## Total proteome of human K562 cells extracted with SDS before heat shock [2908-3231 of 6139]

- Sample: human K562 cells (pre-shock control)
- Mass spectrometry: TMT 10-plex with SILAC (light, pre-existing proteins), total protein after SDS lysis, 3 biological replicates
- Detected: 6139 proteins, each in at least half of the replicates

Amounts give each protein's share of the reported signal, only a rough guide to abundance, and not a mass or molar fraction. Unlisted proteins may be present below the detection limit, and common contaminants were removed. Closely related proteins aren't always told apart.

| symbol | description | amount (ppm) | found in |
| --- | --- | --- | --- |
| AASDHPPT | L-aminoadipate-semialdehyde dehydrogenase-phosphopantetheinyl transferase | 75 | 3/3 |
| DPH5 | Diphthine methyl ester synthase | 75 | 3/3 |
| TBL1XR1 | F-box-like/WD repeat-containing protein TBL1XR1 | 75 | 3/3 |
| GEMIN8 | Gem-associated protein 8 | 75 | 3/3 |
| VPS36 | Vacuolar protein-sorting-associated protein 36 | 75 | 3/3 |
| CUTA | Protein CutA | 75 | 3/3 |
| PURA | Transcriptional activator protein Pur-alpha | 75 | 3/3 |
| SYNRG | Synergin gamma | 75 | 3/3 |
| PDE12 | 2',5'-phosphodiesterase 12 | 75 | 3/3 |
| CENPV | Centromere protein V | 75 | 3/3 |
| CRLF3 | Cytokine receptor-like factor 3 | 75 | 3/3 |
| TMOD1 | Tropomodulin-1 | 75 | 3/3 |
| ARFIP2 | Arfaptin-2 | 75 | 3/3 |
| ASPSCR1 | Tether containing UBX domain for GLUT4 | 75 | 3/3 |
| P3H1 | Prolyl 3-hydroxylase 1 | 74 | 3/3 |
| PTDSS1 | Phosphatidylserine synthase 1 | 74 | 3/3 |
| TXNL4A | Thioredoxin-like protein 4A | 74 | 3/3 |
| KDM5C | Lysine-specific demethylase 5C | 74 | 3/3 |
| TRAPPC5 | Trafficking protein particle complex subunit 5 | 74 | 3/3 |
| SLU7 | Pre-mRNA-splicing factor SLU7 | 74 | 3/3 |
| CD59 | CD59 glycoprotein | 74 | 3/3 |
| XPO6 | Exportin-6 | 74 | 3/3 |
| ENOPH1 | Enolase-phosphatase E1 | 74 | 3/3 |
| LENG8 | Leukocyte receptor cluster member 8 | 74 | 3/3 |
| GTF2A2 | Transcription initiation factor IIA subunit 2 | 74 | 3/3 |
| TMED7 | Transmembrane emp24 domain-containing protein 7 | 74 | 3/3 |
| TAF7 | Transcription initiation factor TFIID subunit 7 | 74 | 3/3 |
| SLBP | Histone RNA hairpin-binding protein | 74 | 3/3 |
| PIK3CG | Phosphatidylinositol 4,5-bisphosphate 3-kinase catalytic subunit gamma isoform | 74 | 3/3 |
| CTDSPL2 | CTD small phosphatase-like protein 2 | 74 | 3/3 |
| SCAF1 | Splicing factor, arginine/serine-rich 19 | 74 | 3/3 |
| CALCOCO2 | Calcium-binding and coiled-coil domain-containing protein 2 | 73 | 3/3 |
| PCYOX1 | Prenylcysteine oxidase 1 | 73 | 3/3 |
| BNIP1 | Vesicle transport protein SEC20 | 73 | 3/3 |
| HARS2 | Histidine--tRNA ligase, mitochondrial | 73 | 3/3 |
| AHCYL1 | S-adenosylhomocysteine hydrolase-like protein 1 | 73 | 3/3 |
| ALG1 | Chitobiosyldiphosphodolichol beta-mannosyltransferase | 73 | 3/3 |
| DDX51 | ATP-dependent RNA helicase DDX51 | 73 | 3/3 |
| COASY | Bifunctional coenzyme A synthase | 73 | 3/3 |
| BOLA3 | BolA-like protein 3 | 73 | 3/3 |
| POGLUT2 | Protein O-glucosyltransferase 2 | 73 | 3/3 |
| DNPEP | Aspartyl aminopeptidase | 73 | 3/3 |
| ABCB6 | ATP-binding cassette sub-family B member 6, mitochondrial | 73 | 3/3 |
| PPP1CC | Serine/threonine-protein phosphatase | 73 | 3/3 |
| PRPSAP1 | Phosphoribosyl pyrophosphate synthase-associated protein 1 | 73 | 3/3 |
| WASHC5 | WASH complex subunit 5 | 73 | 2/3 |
| ENSA | Alpha-endosulfine | 73 | 3/3 |
| ALG5 | Dolichyl-phosphate beta-glucosyltransferase | 73 | 3/3 |
| CHMP4B | Charged multivesicular body protein 4b | 73 | 3/3 |
| MED12 | Mediator of RNA polymerase II transcription subunit 12 | 73 | 3/3 |
| BIRC5 | Baculoviral IAP repeat-containing protein 5 | 73 | 3/3 |
| ASPM | Abnormal spindle-like microcephaly-associated protein | 73 | 3/3 |
| CRK | Adapter molecule crk | 72 | 3/3 |
| GOLGA7 | Golgin subfamily A member 7 | 72 | 3/3 |
| GNAS | Guanine nucleotide-binding protein G(s) subunit alpha isoforms short | 72 | 3/3 |
| RNF181 | E3 ubiquitin-protein ligase RNF181 | 72 | 3/3 |
| SERF2 | Small EDRK-rich factor 2 | 72 | 3/3 |
| ATP2B1 | Plasma membrane calcium-transporting ATPase 1 | 72 | 3/3 |
| CRTAP | Cartilage-associated protein | 72 | 3/3 |
| SAP30 | Histone deacetylase complex subunit SAP30 | 72 | 3/3 |
| STXBP5 | Syntaxin-binding protein 5 | 72 | 3/3 |
| FTO | Alpha-ketoglutarate-dependent dioxygenase FTO | 72 | 3/3 |
| LCLAT1 | Lysocardiolipin acyltransferase 1 | 72 | 3/3 |
| CDK13 | Cyclin-dependent kinase 13 | 72 | 3/3 |
| NDC1 | Nucleoporin NDC1 | 72 | 3/3 |
| CCDC9 | Coiled-coil domain-containing protein 9 | 72 | 3/3 |
| RSBN1 | Round spermatid basic protein 1 | 72 | 3/3 |
| SNUPN | Snurportin-1 | 72 | 3/3 |
| COG7 | Conserved oligomeric Golgi complex subunit 7 | 72 | 3/3 |
| MAVS | Mitochondrial antiviral-signaling protein | 71 | 3/3 |
| GTF2E1 | General transcription factor IIE subunit 1 | 71 | 3/3 |
| NDUFS8 | NADH dehydrogenase [ubiquinone] iron-sulfur protein 8, mitochondrial | 71 | 3/3 |
| CLPTM1 | Putative lipid scramblase CLPTM1 | 71 | 3/3 |
| ZNF385A | Zinc finger protein 385A | 71 | 3/3 |
| RPS19BP1 | Active regulator of SIRT1 | 71 | 3/3 |
| PDZD8 | PDZ domain-containing protein 8 | 71 | 3/3 |
| NCBP2 | Nuclear cap-binding protein subunit 2 | 71 | 3/3 |
| TOR4A | Torsin-4A | 71 | 3/3 |
| PAFAH1B2 | Platelet-activating factor acetylhydrolase IB subunit alpha2 | 71 | 3/3 |
| ABHD16A | Phosphatidylserine lipase ABHD16A | 71 | 3/3 |
| YRDC | Threonylcarbamoyl-AMP synthase | 71 | 3/3 |
| PARG | Poly(ADP-ribose) glycohydrolase | 71 | 3/3 |
| POGLUT3 | Protein O-glucosyltransferase 3 | 71 | 3/3 |
| ZCCHC17 | Nucleolar protein of 40 kDa | 71 | 3/3 |
| RPP38 | Ribonuclease P protein subunit p38 | 71 | 3/3 |
| ORC3 | Origin recognition complex subunit 3 | 71 | 3/3 |
| NFKB2 | Nuclear factor NF-kappa-B p100 subunit | 71 | 3/3 |
| SKA3 | Spindle and kinetochore-associated protein 3 | 71 | 3/3 |
| CPT1A | Carnitine O-palmitoyltransferase 1, liver isoform | 71 | 3/3 |
| GID8 | Glucose-induced degradation protein 8 homolog | 71 | 3/3 |
| PPM1A | Protein phosphatase 1A | 71 | 3/3 |
| RECQL5 | ATP-dependent DNA helicase Q5 | 70 | 3/3 |
| PRCC | Proline-rich protein PRCC | 70 | 3/3 |
| CCDC137 | Coiled-coil domain-containing protein 137 | 70 | 3/3 |
| ATP5MK | ATP synthase F(0) complex subunit k, mitochondrial | 70 | 3/3 |
| DYNC1LI2 | Cytoplasmic dynein 1 light intermediate chain 2 | 70 | 3/3 |
| DPH2 | 2-(3-amino-3-carboxypropyl)histidine synthase subunit 2 | 70 | 3/3 |
| ABCC4 | ATP-binding cassette sub-family C member 4 | 70 | 3/3 |
| NRBP1 | Nuclear receptor-binding protein | 70 | 3/3 |
| GATB | Glutamyl-tRNA(Gln) amidotransferase subunit B, mitochondrial | 70 | 3/3 |
| CLPP | ATP-dependent Clp protease proteolytic subunit, mitochondrial | 70 | 3/3 |
| TOM1 | Target of Myb1 membrane trafficking protein | 70 | 3/3 |
| UBFD1 | Ubiquitin domain-containing protein UBFD1 | 70 | 3/3 |
| RPA3 | Replication protein A 14 kDa subunit | 70 | 3/3 |
| ZNF24 | Zinc finger protein 24 | 70 | 3/3 |
| FAM210A | Protein FAM210A | 70 | 3/3 |
| RACGAP1 | Rac GTPase-activating protein 1 | 70 | 3/3 |
| UBR7 | Putative E3 ubiquitin-protein ligase UBR7 | 69 | 3/3 |
| NTPCR | Cancer-related nucleoside-triphosphatase | 69 | 3/3 |
| HMCES | Abasic site processing protein HMCES | 69 | 3/3 |
| INF2 | Inverted formin-2 | 69 | 3/3 |
| TXNDC9 | Thioredoxin domain-containing protein 9 | 69 | 3/3 |
| BRD3 | Bromodomain-containing protein 3 | 69 | 3/3 |
| ATPAF1 | ATP synthase mitochondrial F1 complex assembly factor 1 | 69 | 3/3 |
| STOM | Stomatin | 69 | 3/3 |
| CEP290 | Centrosomal protein of 290 kDa | 69 | 3/3 |
| TMED9 | Transmembrane emp24 domain-containing protein 9 | 69 | 3/3 |
| CCNA2 | Cyclin-A2 | 69 | 3/3 |
| CNOT9 | CCR4-NOT transcription complex subunit 9 | 69 | 3/3 |
| FNTA | Protein farnesyltransferase/geranylgeranyltransferase type-1 subunit alpha | 69 | 3/3 |
| RASA2 | Ras GTPase-activating protein 2 | 69 | 3/3 |
| ADO | 2-aminoethanethiol dioxygenase | 69 | 3/3 |
| F8W031 | DUF3456 domain-containing protein | 69 | 2/3 |
| MAN1A2 | Mannosyl-oligosaccharide 1,2-alpha-mannosidase IB | 69 | 3/3 |
| XRCC4 | DNA repair protein XRCC4 | 69 | 3/3 |
| SDCBP | Syntenin-1 | 69 | 3/3 |
| LYRM4 | LYR motif-containing protein 4 | 69 | 3/3 |
| NSMCE2 | E3 SUMO-protein ligase NSE2 | 69 | 3/3 |
| SLC12A2 | Solute carrier family 12 member 2 | 69 | 3/3 |
| CHUK | Inhibitor of nuclear factor kappa-B kinase subunit alpha | 69 | 3/3 |
| ABRAXAS2 | BRISC complex subunit Abraxas 2 | 69 | 3/3 |
| PNPO | Pyridoxine-5'-phosphate oxidase | 69 | 3/3 |
| LCMT1 | Leucine carboxyl methyltransferase 1 | 68 | 3/3 |
| PPP4R3A | Serine/threonine-protein phosphatase 4 regulatory subunit 3A | 68 | 3/3 |
| METTL14 | N(6)-adenosine-methyltransferase non-catalytic subunit METTL14 | 68 | 3/3 |
| CASC3 | Protein CASC3 | 68 | 3/3 |
| DCUN1D1 | DCN1-like protein | 68 | 3/3 |
| MRI1 | Methylthioribose-1-phosphate isomerase | 68 | 3/3 |
| MAX | Protein max | 68 | 3/3 |
| ZNF330 | Zinc finger protein 330 | 68 | 3/3 |
| EIF2AK4 | eIF-2-alpha kinase GCN2 | 68 | 3/3 |
| ANKLE2 | Ankyrin repeat and LEM domain-containing protein 2 | 68 | 3/3 |
| WARS2 | Tryptophan--tRNA ligase, mitochondrial | 68 | 3/3 |
| ARFGEF2 | Brefeldin A-inhibited guanine nucleotide-exchange protein 2 | 68 | 3/3 |
| TIMELESS | Protein timeless homolog | 67 | 3/3 |
| TUBGCP4 | Gamma-tubulin complex component 4 | 67 | 3/3 |
| SHC1 | SHC-transforming protein 1 | 67 | 3/3 |
| TRIM4 | E3 ubiquitin-protein ligase TRIM4 | 67 | 3/3 |
| JMJD1C | Probable JmjC domain-containing histone demethylation protein 2C | 67 | 3/3 |
| ERMP1 | Endoplasmic reticulum metallopeptidase 1 | 67 | 3/3 |
| MRPL18 | Large ribosomal subunit protein uL18m | 67 | 3/3 |
| RBM7 | RNA binding motif protein 7, isoform CRA_c | 67 | 3/3 |
| MIEF1 | Mitochondrial dynamics protein MID51 | 67 | 3/3 |
| SNX27 | Sorting nexin-27 | 67 | 3/3 |
| NEPRO | Nucleolus and neural progenitor protein | 67 | 3/3 |
| SMN1 | Survival motor neuron protein | 67 | 3/3 |
| RHOA | Transforming protein RhoA | 67 | 3/3 |
| MRS2 | Magnesium transporter MRS2 homolog, mitochondrial | 67 | 3/3 |
| MANF | Mesencephalic astrocyte-derived neurotrophic factor | 67 | 3/3 |
| ASAP1 | Arf-GAP with SH3 domain, ANK repeat and PH domain-containing protein 1 | 67 | 3/3 |
| RHOC | Rho-related GTP-binding protein RhoC | 67 | 3/3 |
| GCAT | 2-amino-3-ketobutyrate coenzyme A ligase, mitochondrial | 67 | 3/3 |
| POLE3 | DNA polymerase epsilon subunit 3 | 67 | 3/3 |
| TAF6L | TAF6-like RNA polymerase II p300/CBP-associated factor-associated factor 65 kDa subunit 6L | 67 | 3/3 |
| CD53 | Leukocyte surface antigen CD53 | 67 | 3/3 |
| IQSEC1 | IQ motif and SEC7 domain-containing protein 1 | 67 | 3/3 |
| VPS28 | Vacuolar protein sorting-associated protein 28 homolog | 67 | 3/3 |
| MAP2K3 | Dual specificity mitogen-activated protein kinase kinase 3 | 67 | 3/3 |
| URI1 | Unconventional prefoldin RPB5 interactor 1 | 67 | 3/3 |
| C11orf58 | Small acidic protein | 67 | 3/3 |
| DAXX | Death domain-associated protein 6 | 67 | 3/3 |
| FBXO5 | F-box only protein 5 | 66 | 3/3 |
| USE1 | Vesicle transport protein USE1 | 66 | 3/3 |
| METTL7A | Methyltransferase-like protein 7A | 66 | 3/3 |
| PGRMC2 | Membrane-associated progesterone receptor component 2 | 66 | 3/3 |
| WDR76 | WD repeat-containing protein 76 | 66 | 3/3 |
| PGRMC1 | Membrane-associated progesterone receptor component 1 | 66 | 3/3 |
| SLC29A1 | Equilibrative nucleoside transporter 1 | 66 | 3/3 |
| PIP4K2A | Phosphatidylinositol 5-phosphate 4-kinase type-2 alpha | 66 | 3/3 |
| RAB24 | Ras-related protein Rab-24 | 66 | 3/3 |
| GALK1 | Galactokinase | 66 | 3/3 |
| ATP11B | Phospholipid-transporting ATPase IF | 66 | 3/3 |
| ZNHIT6 | Box C/D snoRNA protein 1 | 66 | 3/3 |
| ISG20L2 | Interferon-stimulated 20 kDa exonuclease-like 2 | 66 | 3/3 |
| WDR77 | Methylosome protein WDR77 | 66 | 3/3 |
| DOCK7 | Dedicator of cytokinesis protein 7 | 66 | 3/3 |
| HMG20A | High mobility group protein 20A | 66 | 3/3 |
| MIER1 | Mesoderm induction early response protein 1 | 66 | 3/3 |
| GLB1 | Beta-galactosidase | 66 | 3/3 |
| ORC4 | Origin recognition complex subunit 4 | 66 | 3/3 |
| CWC15 | Spliceosome-associated protein CWC15 homolog | 66 | 3/3 |
| MTX2 | Metaxin-2 | 66 | 3/3 |
| YIPF4 | Protein YIPF4 | 66 | 3/3 |
| SOAT1 | Sterol O-acyltransferase 1 | 66 | 3/3 |
| CLPTM1L | Cisplatin resistance related protein CRR9p, isoform CRA_c | 66 | 3/3 |
| WDSUB1 | WD repeat, SAM and U-box domain-containing protein 1 | 66 | 3/3 |
| GOLGA5 | Golgin subfamily A member 5 | 66 | 3/3 |
| AKT1 | RAC-alpha serine/threonine-protein kinase | 66 | 3/3 |
| HEXIM1 | Protein HEXIM1 | 65 | 3/3 |
| HDAC6 | Protein deacetylase HDAC6 | 65 | 3/3 |
| PGLS | 6-phosphogluconolactonase | 65 | 3/3 |
| YARS2 | Tyrosine--tRNA ligase, mitochondrial | 65 | 3/3 |
| CTDP1 | RNA polymerase II subunit A C-terminal domain phosphatase | 65 | 3/3 |
| HSF1 | Heat shock factor protein 1 | 65 | 3/3 |
| COLGALT2 | Procollagen galactosyltransferase 2 | 65 | 3/3 |
| COG4 | Conserved oligomeric Golgi complex subunit 4 | 65 | 3/3 |
| PPP6R1 | Serine/threonine-protein phosphatase 6 regulatory subunit 1 | 65 | 3/3 |
| TRIR | Telomerase RNA component interacting RNase | 65 | 3/3 |
| CCDC50 | Coiled-coil domain-containing protein 50 | 65 | 3/3 |
| NHP2 | H/ACA ribonucleoprotein complex subunit 2 | 65 | 3/3 |
| NDUFA5 | NADH dehydrogenase [ubiquinone] 1 alpha subcomplex subunit 5 | 65 | 3/3 |
| TGFBI | Transforming growth factor-beta-induced protein ig-h3 | 65 | 3/3 |
| MORF4L1 | Mortality factor 4-like protein 1 | 65 | 3/3 |
| RPS6KB2 | Ribosomal protein S6 kinase beta-2 | 65 | 3/3 |
| COG1 | Conserved oligomeric Golgi complex subunit 1 | 65 | 3/3 |
| ACAA1 | 3-ketoacyl-CoA thiolase, peroxisomal | 65 | 3/3 |
| RB1CC1 | RB1-inducible coiled-coil protein 1 | 65 | 3/3 |
| ARID1B | AT-rich interactive domain-containing protein 1B | 65 | 3/3 |
| FCHO2 | F-BAR domain only protein 2 | 65 | 3/3 |
| ZNF207 | BUB3-interacting and GLEBS motif-containing protein ZNF207 | 65 | 3/3 |
| SMAD4 | Mothers against decapentaplegic homolog | 65 | 3/3 |
| UFM1 | Ubiquitin-fold modifier 1 | 65 | 3/3 |
| SLC25A19 | Mitochondrial thiamine pyrophosphate carrier | 65 | 3/3 |
| FLAD1 | FAD synthase | 65 | 3/3 |
| EHD2 | EH domain-containing protein 2 | 65 | 3/3 |
| GK | Glycerol kinase | 65 | 3/3 |
| ELF1 | ETS-related transcription factor Elf-1 | 65 | 3/3 |
| NDRG2 | Protein NDRG2 | 64 | 3/3 |
| TOR3A | Torsin-3A | 64 | 3/3 |
| NDUFA6 | NADH dehydrogenase [ubiquinone] 1 alpha subcomplex subunit 6 | 64 | 3/3 |
| CWC25 | Pre-mRNA-splicing factor CWC25 homolog | 64 | 3/3 |
| CDK9 | Cyclin-dependent kinase 9 | 64 | 3/3 |
| PQBP1 | Polyglutamine-binding protein 1 | 64 | 3/3 |
| QRICH1 | Transcriptional regulator QRICH1 | 64 | 3/3 |
| ZMYM3 | Zinc finger MYM-type protein 3 | 64 | 3/3 |
| H2BC1 | Histone H2B type 1-A | 64 | 3/3 |
| RCN1 | Reticulocalbin-1 | 64 | 3/3 |
| TIA1 | Nucleolysin TIA-1 isoform p40 | 64 | 3/3 |
| NCAPH2 | Condensin-2 complex subunit H2 | 64 | 3/3 |
| TMEM263 | Transmembrane protein 263 | 64 | 3/3 |
| UBR3 | E3 ubiquitin-protein ligase UBR3 | 64 | 3/3 |
| NDUFB6 | NADH dehydrogenase [ubiquinone] 1 beta subcomplex subunit 6 | 64 | 3/3 |
| VRK2 | Serine/threonine-protein kinase VRK2 | 64 | 3/3 |
| DCTD | Deoxycytidylate deaminase | 64 | 3/3 |
| SIPA1 | Signal-induced proliferation-associated protein 1 | 64 | 3/3 |
| AGFG1 | Arf-GAP domain and FG repeat-containing protein 1 | 64 | 3/3 |
| MRPL28 | 39S ribosomal protein L28, mitochondrial | 64 | 3/3 |
| BCL2L1 | Bcl-2-like protein 1 | 64 | 3/3 |
| MRPL17 | Large ribosomal subunit protein bL17m | 64 | 3/3 |
| SLC35A4 | SLC35A4 upstream open reading frame protein | 64 | 3/3 |
| SEC13 | Protein SEC13 homolog | 64 | 3/3 |
| GALNT5 | Polypeptide N-acetylgalactosaminyltransferase 5 | 64 | 3/3 |
| WWP2 | NEDD4-like E3 ubiquitin-protein ligase WWP2 | 64 | 3/3 |
| BPNT2 | Golgi-resident adenosine 3',5'-bisphosphate 3'-phosphatase | 64 | 3/3 |
| CABIN1 | Calcineurin-binding protein cabin-1 | 64 | 3/3 |
| DHRS13 | Dehydrogenase/reductase SDR family member 13 | 63 | 3/3 |
| GYS1 | Glycogen [starch] synthase, muscle | 63 | 3/3 |
| ETNK1 | Ethanolamine kinase 1 | 63 | 3/3 |
| BRK1 | Protein BRICK1 | 63 | 3/3 |
| VMA12 | Vacuolar ATPase assembly protein VMA12 | 63 | 3/3 |
| NHLRC2 | NHL repeat-containing protein 2 | 63 | 3/3 |
| MRPL43 | 39S ribosomal protein L43, mitochondrial | 63 | 3/3 |
| ZNF318 | Zinc finger protein 318 | 63 | 3/3 |
| PTP4A2 | Protein tyrosine phosphatase type IVA 2 | 63 | 3/3 |
| ACAA2 | 3-ketoacyl-CoA thiolase, mitochondrial | 63 | 3/3 |
| NAF1 | H/ACA ribonucleoprotein complex non-core subunit NAF1 | 63 | 3/3 |
| AMFR | E3 ubiquitin-protein ligase AMFR | 63 | 3/3 |
| BRAT1 | Integrator complex assembly factor BRAT1 | 63 | 3/3 |
| VPS72 | Vacuolar protein sorting-associated protein 72 homolog | 63 | 3/3 |
| SNX12 | Sorting nexin-12 | 63 | 3/3 |
| TIMM17A | Mitochondrial import inner membrane translocase subunit Tim17-A | 63 | 3/3 |
| ME2 | NAD-dependent malic enzyme, mitochondrial | 63 | 3/3 |
| FRA10AC1 | Protein FRA10AC1 | 63 | 3/3 |
| GPAA1 | GPI-anchor transamidase component GPAA1 | 63 | 3/3 |
| MTCH1 | Mitochondrial carrier homolog 1 | 63 | 3/3 |
| RFX1 | MHC class II regulatory factor RFX1 | 63 | 3/3 |
| STING1 | Stimulator of interferon genes protein | 63 | 3/3 |
| PIP4K2B | Phosphatidylinositol 5-phosphate 4-kinase type-2 beta | 63 | 3/3 |
| HLCS | Biotin--protein ligase | 63 | 3/3 |
| TBC1D10B | TBC1 domain family member 10B | 62 | 3/3 |
| GET4 | Golgi to ER traffic protein 4 homolog | 62 | 3/3 |
| MICU1 | Calcium uptake protein 1, mitochondrial | 62 | 3/3 |
| ELOVL5 | Elongation of very long chain fatty acids protein | 62 | 3/3 |
| TMED5 | Transmembrane emp24 domain-containing protein 5 | 62 | 3/3 |
| GIT1 | ARF GTPase-activating protein GIT1 | 62 | 3/3 |
| IKBKB | Inhibitor of nuclear factor kappa-B kinase subunit beta | 62 | 3/3 |
| RAB23 | Ras-related protein Rab-23 | 62 | 3/3 |
| NARF | Nuclear prelamin A recognition factor | 62 | 3/3 |
| AGPAT1 | 1-acyl-sn-glycerol-3-phosphate acyltransferase alpha | 62 | 3/3 |
| CMSS1 | Protein CMSS1 | 62 | 3/3 |
| PLD1 | Phospholipase D1 | 62 | 3/3 |
| CCDC91 | Coiled-coil domain-containing protein 91 | 62 | 3/3 |
| KCTD15 | BTB/POZ domain-containing protein KCTD15 | 62 | 3/3 |
| C11orf68 | UPF0696 protein C11orf68 | 62 | 3/3 |
| TP53RK | EKC/KEOPS complex subunit TP53RK | 62 | 3/3 |
| DNAJC19 | Mitochondrial import inner membrane translocase subunit TIM14 | 62 | 3/3 |
| USP8 | Ubiquitin carboxyl-terminal hydrolase 8 | 62 | 3/3 |
| ARL1 | ADP-ribosylation factor-like protein 1 | 62 | 3/3 |
| TONSL | Tonsoku-like protein | 62 | 3/3 |
| FBXO30 | F-box only protein 30 | 62 | 3/3 |
| COG6 | Conserved oligomeric Golgi complex subunit 6 | 62 | 3/3 |
| C18ORF8 | Regulator of MON1-CCZ1 | 62 | 3/3 |
| PDCL | Phosducin-like protein | 62 | 3/3 |
| SSR1 | Translocon-associated protein subunit alpha | 62 | 3/3 |
| NDUFB5 | NADH dehydrogenase [ubiquinone] 1 beta subcomplex subunit 5, mitochondrial | 62 | 3/3 |
| NIP7 | 60S ribosome subunit biogenesis protein NIP7 homolog | 62 | 3/3 |
| ZNF451 | E3 SUMO-protein ligase ZNF451 | 62 | 3/3 |
| ERAL1 | GTPase Era, mitochondrial | 62 | 3/3 |
| OTUD4 | OTU domain-containing protein 4 | 62 | 3/3 |
| ATG16L1 | Autophagy-related protein 16-1 | 62 | 3/3 |
| RPL26L1 | Ribosomal protein uL24-like | 62 | 3/3 |
| MRPL46 | Large ribosomal subunit protein mL46 | 62 | 3/3 |
| RABGAP1L | Rab GTPase-activating protein 1-like | 62 | 3/3 |
| AGPAT3 | 1-acyl-sn-glycerol-3-phosphate acyltransferase gamma | 62 | 3/3 |
| SNX15 | Sorting nexin-15 | 62 | 3/3 |
| HMGN3 | High mobility group nucleosome-binding domain-containing protein 3 | 61 | 3/3 |
| SMAD3 | Mothers against decapentaplegic homolog 3 | 61 | 3/3 |
| NAA40 | N-alpha-acetyltransferase 40 | 61 | 3/3 |
| NDRG3 | NDRG family member 3, isoform CRA_c | 61 | 3/3 |
| CBX1 | Chromobox protein homolog 1 | 61 | 3/3 |
| PXN | Paxillin | 61 | 3/3 |
| RSL24D1 | Probable ribosome biogenesis protein RLP24 | 61 | 3/3 |
| KDM3A | Lysine-specific demethylase 3A | 61 | 3/3 |
| TMEM30A | Cell cycle control protein 50A | 61 | 3/3 |